== Hydroxybutyric acid ==

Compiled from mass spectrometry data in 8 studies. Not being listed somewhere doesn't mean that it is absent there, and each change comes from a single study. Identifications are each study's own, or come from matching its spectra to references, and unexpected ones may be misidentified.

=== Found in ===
• blood serum (Homo sapiens): 1 study
• blood plasma (Mirounga angustirostris): 1 study
• bone marrow (Mus musculus): 1 study
• liver (Mus musculus): 1 study
• retina (Mus musculus): 1 study
• retinal pigment epithelium (Mus musculus): 1 study
• blood plasma (Mus musculus): 1 study
• cultured cells (Toxoplasma gondii): 1 study

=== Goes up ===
• necrotizing soft-tissue infection vs non-infected controls [human EDTA blood plasma]: 1.7-fold (n=24)